ALDH3A2 Aldehyde dehydrogenase, Oryctolagus cuniculus

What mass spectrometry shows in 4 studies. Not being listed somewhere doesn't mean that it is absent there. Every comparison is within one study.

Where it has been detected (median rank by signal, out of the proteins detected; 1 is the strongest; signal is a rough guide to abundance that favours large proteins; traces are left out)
liver [no. 200 of 800 (3 studies, 180 to 230)]
liver (Oryctolagus cuniculus with Rabbit haemorrhagic disease virus) [no. 270 of 1200 (1 study)]
heart left ventricle [no. 1800 of 4300 (1 study)]